F4ZW66 NF110b, Homo sapiens

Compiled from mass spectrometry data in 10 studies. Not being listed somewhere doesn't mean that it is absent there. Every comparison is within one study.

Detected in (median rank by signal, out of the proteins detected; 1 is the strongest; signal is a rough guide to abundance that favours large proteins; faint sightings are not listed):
• podocytes — rank 230 of 2900 (1 study)
• coronary artery smooth muscle cells — rank 410 of 3600 (2 studies, 380 to 430)
• HEL cells — rank 990 of 5500 (1 study)
• liver microtissues — rank 710 of 1300 (1 study)
• EBC-1 cells — rank 1700 of 7100 (1 study)
• U-87 MG cells — rank 4200 of 7400 (1 study)
• GAMG cells — rank 4200 of 7400 (1 study)

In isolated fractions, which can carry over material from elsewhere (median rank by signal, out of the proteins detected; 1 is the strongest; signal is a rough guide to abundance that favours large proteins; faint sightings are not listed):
• neuroblastoma tumoroids, culture medium — rank 250 of 1200 (1 study)

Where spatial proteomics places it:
• nucleus — HEK293 cells

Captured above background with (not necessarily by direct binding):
• anti-SFPQ pull-down vs IgG pull-down, latent cells [pull-downs from human TREx-BCBL1-RTA B cell lymphoma cells latently infected with KSHV]: 5.4x (n=2)